Arabidopsis thaliana At1g03400 1-aminocyclopropane-1-carboxylate oxidase homolog 4

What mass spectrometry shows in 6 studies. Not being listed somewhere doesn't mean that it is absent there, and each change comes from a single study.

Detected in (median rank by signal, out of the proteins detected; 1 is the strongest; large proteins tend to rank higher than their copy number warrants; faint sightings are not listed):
rosette	rank 2900 of 4600 (2 studies, 2300 to 3600)
whole plant	rank 5100 of 10000 (1 study)

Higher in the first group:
pNHP1 line vs wild type — leaves of 28-day-old Arabidopsis thaliana plants — 2.1-fold (n=3)
pNHP2 line vs wild type — leaves of 28-day-old Arabidopsis thaliana plants — 2.1-fold (n=3)
carbon starvation vs control with carbon, in atg5 knockout — Arabidopsis thaliana plants — quantified only in atg5 carbon starvation (n=4)
nitrogen starvation vs control with nitrogen, in atg8 nine-gene mutant — Arabidopsis thaliana plants — quantified only in atg8 N starvation (n=4)

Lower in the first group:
gnat7 knockout vs wild type — rosette leaves of 7-week-old Arabidopsis thaliana Col-0 plants grown in short days — 1.6-fold (n=4)